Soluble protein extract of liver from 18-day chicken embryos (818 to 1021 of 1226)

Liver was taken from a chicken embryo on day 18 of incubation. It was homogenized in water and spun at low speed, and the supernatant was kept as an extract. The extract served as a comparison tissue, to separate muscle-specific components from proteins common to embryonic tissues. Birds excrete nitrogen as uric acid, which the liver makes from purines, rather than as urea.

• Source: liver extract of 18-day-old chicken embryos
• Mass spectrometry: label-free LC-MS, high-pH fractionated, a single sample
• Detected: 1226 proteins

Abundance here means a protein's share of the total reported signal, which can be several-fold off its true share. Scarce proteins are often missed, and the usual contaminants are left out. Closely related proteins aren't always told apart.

818. ACYP1, Acylphosphatase-1 [P07032] — 61 ppm
819. RPS27L, 40S ribosomal protein S27 [A0A1D5NT52] — 61 ppm
820. RARS1, Arginine--tRNA ligase, cytoplasmic [Q5ZM11] — 61 ppm
821. UBQLN1, Uncharacterized protein [E1C477] — 61 ppm
822. SELENBP1, Uncharacterized protein [H9KYX6] — 60 ppm
823. RPS15A, Uncharacterized protein [A0A1L1RU99] — 60 ppm
824. APIP, Methylthioribulose-1-phosphate dehydratase [Q5ZLP2] — 60 ppm
825. KIF5B, Kinesin-like protein [E1C3A1] — 60 ppm
826. CSTF2, Uncharacterized protein [Q5ZLS0] — 60 ppm
827. NDUFV2, Uncharacterized protein [A0A1D5PI06] — 60 ppm
828. VAPB, Uncharacterized protein [F1NSW0] — 59 ppm
829. EIF3I, Eukaryotic translation initiation factor 3 subunit I [E1C6T8] — 59 ppm
830. EIF5A1, Eukaryotic translation initiation factor 5A-1 [Q09121] — 59 ppm
831. ES1ML1, Putative glutamine amidotransferase like class 1 domain containing 3A-like1 [E1BQD1] — 59 ppm
832. ABCB1, Multidrug resistance protein 1 [E1BS63] — 59 ppm
833. KMO, Kynurenine 3-monooxygenase [F1NM78] — 59 ppm
834. RBM8A, RNA-binding protein 8A [A0A1D5PNR0] — 59 ppm
835. C1H11ORF54, Chromosome 11 open reading frame 54 [F1NY09] — 59 ppm
836. GFM1, Uncharacterized protein [F1P0J0] — 58 ppm
837. A0A1D5P766, Uncharacterized protein — 58 ppm
838. ECHS1, Uncharacterized protein [F1NR44] — 58 ppm
839. ALG12, Mannosyltransferase [F1P077] — 58 ppm
840. SEC14L3, Uncharacterized protein [E1C8I7] — 58 ppm
841. PMPCA, Peptidase, mitochondrial processing alpha subunit [Q5ZJ49] — 58 ppm
842. HDAC2, Histone deacetylase 2 [P56519] — 57 ppm
843. GSPT1, Uncharacterized protein [A0A1D5PYQ3] — 57 ppm
844. CDV3, Protein CDV3 homolog [Q5ZLH9] — 57 ppm
845. EIF3J, Eukaryotic translation initiation factor 3 subunit J [Q5ZKA4] — 57 ppm
846. AIMP1, Aminoacyl tRNA synthetase complex interacting multifunctional protein 1 [A0A1D5P0D3] — 57 ppm
847. HDGFRP2, Uncharacterized protein [R4GK64] — 57 ppm
848. THOP1, Uncharacterized protein [A0A1L1RUL3] — 56 ppm
849. ANXA5, Annexin A5 [P17153] — 56 ppm
850. VDAC1, Voltage dependent anion channel 1 [E1BYN7] — 56 ppm
851. PMPCB, Uncharacterized protein [A0A1L1RVM0] — 56 ppm
852. cRac1A, small monomeric GTPase [Q6LC82] — 56 ppm
853. HARS, Uncharacterized protein [A0A1D5PC90] — 56 ppm
854. CALD1, Caldesmon [P12957] — 56 ppm
855. AKR1B10L4, Uncharacterized protein [A0A1D5PG03] — 55 ppm
856. SF3A3, Splicing factor 3a subunit 3 [Q5F387] — 55 ppm
857. NDUFV1, NADH dehydrogenase [ubiquinone] flavoprotein 1, mitochondrial [Q5ZHS2] — 55 ppm
858. ANXA4, Annexin [A0A1D5PTL7] — 55 ppm
859. NAA15, Uncharacterized protein [F1NVR6] — 55 ppm
860. USO1, Uncharacterized protein [F1NJ69] — 55 ppm
861. ALDH18A1, Delta-1-pyrroline-5-carboxylate synthase [A0A1L1RR71] — 55 ppm
862. USP7, Ubiquitin carboxyl-terminal hydrolase 7 [Q6U7I1] — 55 ppm
863. PSMD14, Uncharacterized protein [E1C6N0] — 55 ppm
864. AHSA1, Uncharacterized protein [E1C123] — 55 ppm
865. CSDE1, Uncharacterized protein [E1BQF9] — 54 ppm
866. SNX5, Sorting nexin [F1P337] — 54 ppm
867. ARHGEF5, Uncharacterized protein [A0A1D5P871] — 54 ppm
868. OXSR1, Uncharacterized protein [E1C6W3] — 54 ppm
869. PURA, Purine rich element binding protein A [A0A1D5PBN9] — 54 ppm
870. NANS, N-acetylneuraminate synthase [Q5ZMH8] — 54 ppm
871. DDX1, ATP-dependent RNA helicase DDX1 [Q90WU3] — 54 ppm
872. NUDT16L1, Tudor-interacting repair regulator protein [Q9IAY5] — 54 ppm
873. ABRACL, Uncharacterized protein [F1NZC1] — 53 ppm
874. MTURN, Maturin, neural progenitor differentiation regulator homolog [A0A1D5PFS5] — 53 ppm
875. MRPL45, Uncharacterized protein [A0A1D5P5X8] — 53 ppm
876. SRPRB, Uncharacterized protein [Q5ZJA5] — 53 ppm
877. MXRA7, Uncharacterized protein [R4GJU7] — 52 ppm
878. MRPL37, Large ribosomal subunit protein mL37 [Q5ZI69] — 52 ppm
879. SRSF6, Uncharacterized protein [A0A1D5P892] — 52 ppm
880. GNB1, G protein subunit beta 1 [F1NLV4] — 52 ppm
881. CDK1, Cyclin-dependent kinase 1 [P13863] — 51 ppm
882. EIF2A, Eukaryotic translation initiation factor 2A [Q5ZKC1] — 51 ppm
883. ATXN2, Uncharacterized protein [F1NJL0] — 51 ppm
884. TXNL1, Uncharacterized protein [A0A1D5P763] — 51 ppm
885. MARS, Uncharacterized protein [A0A1D5PA60] — 50 ppm
886. DNAJC7, Uncharacterized protein [A0A1L1RKA0] — 50 ppm
887. MRPL43, Mitochondrial ribosomal protein L43 [Q5ZHT5] — 50 ppm
888. FGGY, Uncharacterized protein [A0A1D5PNV8] — 50 ppm
889. PBLD, Uncharacterized protein [A0A1D5NW12] — 50 ppm
890. HEBP1, Heme-binding protein 1 [Q5ZMB2] — 50 ppm
891. ERGIC1, Endoplasmic reticulum-golgi intermediate compartment 1 [A0A1D5PWI6] — 49 ppm
892. RAB5B, Ras-related protein Rab-5B [Q5ZHW4] — 49 ppm
893. MTHFS, 5-formyltetrahydrofolate cyclo-ligase [F1NWN8] — 49 ppm
894. HSP70, Heat shock 70 kDa protein [P08106] — 49 ppm
895. RANGAP1, Uncharacterized protein [F1NIE8] — 49 ppm
896. PFDN1, Uncharacterized protein [F1NDS5] — 49 ppm
897. SF3B3, Uncharacterized protein [A0A1D6UPS9] — 49 ppm
898. CMBL, Uncharacterized protein [E1BXS8] — 48 ppm
899. EIF4B, Uncharacterized protein [A0A1D5P673] — 48 ppm
900. SAE1, Uncharacterized protein [A0A1D5PJE7] — 48 ppm
901. STOM, Uncharacterized protein [E1BTV1] — 48 ppm
902. APEH, Uncharacterized protein [F1N8I0] — 48 ppm
903. PITRM1, Uncharacterized protein [E1C9F5] — 48 ppm
904. LAMTOR5, Uncharacterized protein [F1NRX4] — 48 ppm
905. MAPRE1, Microtubule-associated protein RP/EB family member 1 [Q5ZLC7] — 47 ppm
906. SRM, Uncharacterized protein [F1NAH1] — 47 ppm
907. AKAP12, Uncharacterized protein [A0A1D5NTE0] — 47 ppm
908. TTC38L, Tetratricopeptide repeat domain 38 [A0A1D5P2V1] — 47 ppm
909. CSAD, Uncharacterized protein [A0A1D5PD38] — 46 ppm
910. CAST, Uncharacterized protein [E1C5E0] — 46 ppm
911. DAP3, Uncharacterized protein [A0A1D5PRS6] — 46 ppm
912. E1BZC7, Mitochondrial ribosomal protein L40 — 46 ppm
913. ARHGEF7, Uncharacterized protein [A0A1D5NUM7] — 46 ppm
914. UBE2O, Uncharacterized protein [F1P5I5] — 46 ppm
915. HMGB3, High mobility group protein B3 [P40618] — 46 ppm
916. CTNNB1, Uncharacterized protein [A0A1D5PQN0] — 45 ppm
917. BTF3, Transcription factor BTF3 [A0A1L1RM59] — 45 ppm
918. PDIA5, Uncharacterized protein [E1BUP6] — 45 ppm
919. TIMM9, Mitochondrial import inner membrane translocase subunit Tim9 [Q5ZIR8] — 45 ppm
920. ANPEP, Aminopeptidase Ey [O57579] — 45 ppm
921. SSBP1, Uncharacterized protein [E1BTE0] — 45 ppm
922. TMPO, Uncharacterized protein [A0A1L1RX46] — 44 ppm
923. A0A1D5PKH3, Uncharacterized protein — 44 ppm
924. TSTA3, Uncharacterized protein [A0A1D5PUF7] — 44 ppm
925. PSMF1, Proteasome inhibitor subunit 1 [Q5ZJL3] — 44 ppm
926. MRPL18, Uncharacterized protein [A0A1L1RW32] — 44 ppm
927. PPIL1, Peptidyl-prolyl cis-trans isomerase [A0A1D5PW44] — 44 ppm
928. LSM3, U6 snRNA-associated Sm-like protein LSm3 [A0A1D5PC35] — 43 ppm
929. NDUFA10, NADH dehydrogenase [ubiquinone] 1 alpha subcomplex subunit 10, mitochondrial [F1NPM6] — 43 ppm
930. NUCB2, Uncharacterized protein [F1NGB1] — 43 ppm
931. CAND2, Uncharacterized protein [E1BVC2] — 43 ppm
932. SRSF1, Serine/arginine-rich splicing factor 1 [Q5ZML3] — 43 ppm
933. SEC22B, Vesicle-trafficking protein SEC22b [Q5ZJW4] — 43 ppm
934. GC, Uncharacterized protein [F1NVF3] — 43 ppm
935. NADK2, NAD kinase 2, mitochondrial [F1NJV0] — 42 ppm
936. DCTN3, Dynactin subunit 3 [Q5ZK19] — 42 ppm
937. RNF185, E3 ubiquitin-protein ligase RNF185 [Q5ZIR9] — 42 ppm
938. EML4, Uncharacterized protein [F1NH66] — 42 ppm
939. RBMS1 [O73664] — 41 ppm
940. A0A1D5PRE3, N-myc downstream regulated 1 — 41 ppm
941. TPD52, Uncharacterized protein [Q5ZHP4] — 41 ppm
942. ABCE1, ATP binding cassette subfamily E member 1 [Q5ZJX6] — 41 ppm
943. VBP1, Prefoldin subunit 3 [E1BXR1] — 41 ppm
944. MYCBP, Uncharacterized protein [E1BRF3] — 41 ppm
945. MCM3, DNA replication licensing factor MCM3 [Q5ZMN2] — 40 ppm
946. SUGT1, Uncharacterized protein [F1NAS0] — 40 ppm
947. VPS26A, Uncharacterized protein [E1BU33] — 40 ppm
948. ECHDC3, Uncharacterized protein [A0A1L1RNJ2] — 40 ppm
949. TUBA3E, Tubulin alpha chain [A0A1D5PAR5] — 40 ppm
950. MVK, Mevalonate kinase [E1BZ79] — 40 ppm
951. LOC107056507, NADH dehydrogenase [ubiquinone] iron-sulfur protein 8, mitochondrial [A0A1D5PE41] — 40 ppm
952. ABCB8, Uncharacterized protein [A0A1D5P356] — 40 ppm
953. MAGOH, Protein mago nashi homolog [P50594] — 40 ppm
954. DYL1, Dynein light chain [Q5F412] — 40 ppm
955. EPB41L2, Uncharacterized protein [A0A1D5NXZ5] — 39 ppm
956. TXN, Thioredoxin [P08629] — 39 ppm
957. CLUH, Clustered mitochondria protein homolog [F1N988] — 39 ppm
958. AIMP2, Uncharacterized protein [A0A1L1RVB3] — 39 ppm
959. USP10, Ubiquitin carboxyl-terminal hydrolase 10 [Q5ZJN4] — 39 ppm
960. RAB5A, Uncharacterized protein [Q5ZIP7] — 39 ppm
961. PCMT1, Protein-L-isoaspartate(D-aspartate) O-methyltransferase [Q5F3N1] — 38 ppm
962. CERS2, Uncharacterized protein [A0A1D5PKE9] — 38 ppm
963. COPE, Coatomer subunit epsilon [Q5ZIK9] — 38 ppm
964. SH3BGRL, SH3 domain-binding glutamic acid-rich-like protein [Q5F3C9] — 38 ppm
965. MRPL22, Uncharacterized protein [F1P2F4] — 38 ppm
966. MLEC, Uncharacterized protein [F1N872] — 38 ppm
967. MRI1, Uncharacterized protein [A0A1D5PN97] — 38 ppm
968. ECHDC2, Uncharacterized protein [F1NSS6] — 38 ppm
969. LRRC59, Leucine-rich repeat-containing protein 59 [Q5F334] — 38 ppm
970. NT5C3B, 7-methylguanosine phosphate-specific 5'-nucleotidase [Q5ZKF6] — 38 ppm
971. PFKFB4, 6-phosphofructo-2-kinase/fructose-2,6-bisphosphatase [Q91348] — 38 ppm
972. SULT1B1, Sulfotransferase 1B1 [Q8JG30] — 37 ppm
973. USP15, Uncharacterized protein [A0A1D5P1U9] — 37 ppm
974. UFL1, E3 UFM1-protein ligase 1 [Q5ZMG1] — 37 ppm
975. PTGR2, Uncharacterized protein [Q5F370] — 37 ppm
976. E1C1G5, Uncharacterized protein — 37 ppm
977. DDX19B, Uncharacterized protein [Q5ZMC1] — 37 ppm
978. MRPS34, Uncharacterized protein [A0A1L1RWU1] — 37 ppm
979. MRPS7, Small ribosomal subunit protein uS7m [Q5ZMU0] — 36 ppm
980. OPA1, Dynamin-like GTPase OPA1, mitochondrial [Q5F499] — 36 ppm
981. LAMANL, Uncharacterized protein [A0A1D5PK12] — 36 ppm
982. CSTB, Uncharacterized protein [F1NHH1] — 36 ppm
983. RAP1B, Ras-related protein Rap-1b [Q5ZHX1] — 35 ppm
984. PAK2, Non-specific serine/threonine protein kinase [E1BS97] — 35 ppm
985. FASN, Fatty acid synthase [P12276] — 35 ppm
986. CTCF, Transcriptional repressor CTCF [Q08705] — 35 ppm
987. PDCD2L, Programmed cell death protein 2-like [A0A1D5PRE4] — 35 ppm
988. MCCC1, Uncharacterized protein [F1NYK3] — 35 ppm
989. SDHB, Succinate dehydrogenase [ubiquinone] iron-sulfur subunit, mitochondrial [Q9YHT2] — 34 ppm
990. MRPL3, Uncharacterized protein [A0A1L1RUG2] — 34 ppm
991. ACSS1L, Acetyl-coenzyme A synthetase [E1BZT9] — 34 ppm
992. NEK9, Uncharacterized protein [F1NAG9] — 34 ppm
993. GNS, N-acetylglucosamine-6-sulfatase [F1NI04] — 34 ppm
994. MOV10, Putative helicase MOV-10 [Q5ZKD7] — 34 ppm
995. RER1, Protein RER1 [Q5ZHM5] — 34 ppm
996. GLG1, Golgi apparatus protein 1 [Q02391] — 34 ppm
997. ARPC3, Actin-related protein 2/3 complex subunit 3 [E1C8Y3] — 34 ppm
998. SUCLG1, Succinate--CoA ligase [Q5ZL83] — 34 ppm
999. A0A1D5NTX4, Mitochondrial ribosomal protein S28 — 34 ppm
1000. FDPS, Farnesyl pyrophosphate synthase [P08836] — 34 ppm
1001. DNAJC8, Uncharacterized protein [F1ND15] — 33 ppm
1002. PSMD5, Uncharacterized protein [F1NKW9] — 33 ppm
1003. MUT, Uncharacterized protein [E1BY22] — 33 ppm
1004. XPO1, Uncharacterized protein [A0A1D5P8H7] — 32 ppm
1005. SGPL1, Uncharacterized protein [F1NMD8] — 32 ppm
1006. MRPS27, Uncharacterized protein [E1C1P9] — 32 ppm
1007. AKR1D1, Uncharacterized protein [A0A1D5NYT5] — 32 ppm
1008. MTDH, Uncharacterized protein [A0A1D5PJ54] — 32 ppm
1009. UGGT1, Uncharacterized protein [F1NTV6] — 32 ppm
1010. RAB7A, RAB7A, member RAS oncogene family [E1C0F3] — 32 ppm
1011. FAM136A, Uncharacterized protein [A0A1D5NYN6] — 32 ppm
1012. MRPS21, Uncharacterized protein [H9KYU2] — 32 ppm
1013. GSTAL1, glutathione transferase [A0A1D5NT70] — 32 ppm
1014. NFS1, Uncharacterized protein [A0A1D5P7V7] — 31 ppm
1015. TIMM13, Uncharacterized protein [R4GGQ4] — 31 ppm
1016. SSR4, Uncharacterized protein [A0A1D5PVN8] — 31 ppm
1017. CYP2AC1, Cytochrome P450, family 2, subfamily AC, polypeptide 1 [F1NFF7] — 31 ppm
1018. PSPC1, Paraspeckle component 1 [Q5ZK88] — 31 ppm
1019. ANP32E, Acidic leucine-rich nuclear phosphoprotein 32 family member E [Q5F4A3] — 31 ppm
1020. COPS4, COP9 signalosome subunit 4 [Q5ZJV0] — 31 ppm
1021. EIF3M, Eukaryotic translation initiation factor 3 subunit M [Q5ZJ64] — 30 ppm